**LOC107914878 NADH dehydrogenase [ubiquinone] 1 alpha subcomplex subunit 13 in Gossypium hirsutum**

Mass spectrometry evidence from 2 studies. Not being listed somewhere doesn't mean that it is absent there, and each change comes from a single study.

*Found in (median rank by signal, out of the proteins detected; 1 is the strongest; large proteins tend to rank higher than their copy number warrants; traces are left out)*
- pollen	no. 200 of 810 (1 study)
- anther	no. 410 of 3100 (1 study)
- pollen, tetrad stage	no. 690 of 4400 (1 study)
- mature pollen	no. 800 of 4400 (1 study)
- pollen, binucleate microspore stage	no. 1100 of 4500 (1 study)
- leaf	no. 1000 of 3000 (1 study)
- pollen, uninucleate microspore stage	no. 1300 of 4400 (1 study)